Title: Phe-Lys

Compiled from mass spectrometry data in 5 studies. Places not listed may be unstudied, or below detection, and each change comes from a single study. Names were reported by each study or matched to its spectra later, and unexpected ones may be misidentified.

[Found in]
- jejunum lumen (Homo sapiens); 1 study
- cecal contents (Mus musculus); 1 study
- cecal contents (Mus musculus with Eggerthella lenta); 1 study
- large intestine contents (Mus musculus); 1 study
- large intestine contents (Mus musculus with Eggerthella lenta); 1 study
- small intestine contents (Mus musculus); 1 study
- small intestine contents (Mus musculus with Eggerthella lenta); 1 study
- cultured cells (Veillonella parvula); 1 study
- small intestine lumen (microbial community with Homo sapiens); 1 study
- stool (microbial community with Homo sapiens); 1 study
- feces (microbial community with Homo sapiens); 1 study

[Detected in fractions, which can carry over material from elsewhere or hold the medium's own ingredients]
- cultured cells, culture medium (Veillonella parvula); 1 study

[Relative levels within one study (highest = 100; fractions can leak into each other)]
- Mus musculus: pons 100, medulla 90, cerebellum 60, cerebral cortex 39, down to hippocampus 13